Title: ZMO1919, Thiol-disulfide isomerase, Zymomonas mobilis

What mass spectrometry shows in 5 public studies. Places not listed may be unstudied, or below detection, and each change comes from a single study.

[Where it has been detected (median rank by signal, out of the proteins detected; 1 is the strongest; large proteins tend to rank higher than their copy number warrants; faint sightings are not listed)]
cultured cells | no. 700 of 1500 (4 studies, 300 to 960)

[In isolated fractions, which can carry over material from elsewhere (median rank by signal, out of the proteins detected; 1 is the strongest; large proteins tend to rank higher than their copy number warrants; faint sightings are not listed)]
cultured cells, culture medium | no. 170 of 1200 (1 study)

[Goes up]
cellobiose-adapted growth vs glucose growth, in cell pellets of Zymomonas mobilis ZM4 expressing Caulobacter crescentus glycosyl hydrolase GH3: 3x (n=3)
sucrose-adapted growth vs glucose growth, in cell pellets of Zymomonas mobilis ZM4 expressing Caulobacter crescentus glycosyl hydrolase GH3: 1.7x (n=3)
cellobiose-adapted growth vs glucose growth, in extracellular fraction (culture supernatant) of Zymomonas mobilis ZM4 expressing Caulobacter crescentus glycosyl hydrolase GH3: 1.9x (n=3)
minimal vs rich medium, anaerobic, growth phase, in Zymomonas mobilis ZM4 cells grown in minimal medium with glucose vs Zymomonas mobilis ZM4 cells grown in rich medium with glucose: 2.6x (n=3)
minimal vs rich medium, anaerobic, stationary phase, in Zymomonas mobilis ZM4 cells grown in minimal medium with glucose vs Zymomonas mobilis ZM4 cells grown in rich medium with glucose: 3x (n=3)
ammonium-limited shift to N2 fixation (2 h) vs ammonium-replete control at 2 h, in anaerobic minimal-medium cultures of Zymomonas mobilis ZM4 grown on glucose: 1.5x (n=2)
6 h vs first sample during ammonium-limited shift to N2 fixation, in anaerobic minimal-medium cultures of Zymomonas mobilis ZM4 grown on glucose: 2.3x (n=3)
25% hydrolysate vs minimal medium, in Zymomonas mobilis ZM4 cultures grown anaerobically: 1.7x (n=3)
0.6 M ethanol vs untreated minimal medium, in Zymomonas mobilis ZM4 cultures grown anaerobically: 1.5x (n=3)
0.15 M isobutanol vs untreated minimal medium, in Zymomonas mobilis ZM4 cultures grown anaerobically: 1.7x (n=4)

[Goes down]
100% hydrolysate vs minimal medium, in Zymomonas mobilis ZM4 cultures grown anaerobically: 2.3x (n=3)